At1g58280 Phosphoglycerate mutase-like protein 2, Arabidopsis thaliana

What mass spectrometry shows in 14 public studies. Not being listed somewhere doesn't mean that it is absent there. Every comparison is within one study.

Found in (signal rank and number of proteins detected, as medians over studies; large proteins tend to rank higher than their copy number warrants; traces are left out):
cultured cells — no. 1200 of 5100 (2 studies, 970 to 1400)
cell suspension culture — no. 1500 of 4800 (1 study)
seedling — no. 3300 of 6100 (3 studies, 2500 to 4000)
root — no. 3800 of 6600 (3 studies, 3000 to 3900)
whole plant — no. 4600 of 8400 (2 studies, 4300 to 4800)

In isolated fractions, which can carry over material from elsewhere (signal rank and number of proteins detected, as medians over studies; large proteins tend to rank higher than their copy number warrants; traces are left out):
cell suspension culture, soluble fraction — no. 870 of 6000 (1 study)

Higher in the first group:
Arabidopsis thaliana cell suspension cultures; light-grown vs dark-grown: 1.9x (n=4)
Arabidopsis thaliana Col-0 plants; nitrogen starvation vs control with nitrogen: 2.1x (n=4)
Arabidopsis thaliana plants; nitrogen starvation vs control with nitrogen, in atg5 knockout: 1.9x (n=4)
Arabidopsis thaliana plants; nitrogen starvation vs control with nitrogen, in atg7 knockout: 2x (n=4)
Arabidopsis thaliana plants; nitrogen starvation vs control with nitrogen, in atg8 nine-gene mutant: 1.9x (n=4)

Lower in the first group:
Arabidopsis thaliana suspension cell cultures; phosphate vs phosphate-starved: 3.3x (n=4)
leaves of mature rosette of Arabidopsis thaliana; ciaf1-1 mutant vs wild type Col-0: 1.5x (n=2)
leaves of 28-day-old Arabidopsis thaliana plants; pNHP1 line vs wild type: 2.4x (n=3)